glutamate--tRNA ligase (gltX), Vibrio parahaemolyticus [NZ_MQUE01000023.1_prot_WP_005482241.1_28]

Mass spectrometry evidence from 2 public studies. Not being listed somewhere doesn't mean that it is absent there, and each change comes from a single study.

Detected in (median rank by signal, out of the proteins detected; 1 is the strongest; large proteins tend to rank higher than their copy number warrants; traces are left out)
- cultured cells  #110 of 2200 (1 study)
- biofilm  #120 of 1600 (1 study)

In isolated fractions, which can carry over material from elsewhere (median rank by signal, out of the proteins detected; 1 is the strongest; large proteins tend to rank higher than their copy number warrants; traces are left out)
- cultured cells, culture medium  #190 of 1200 (1 study)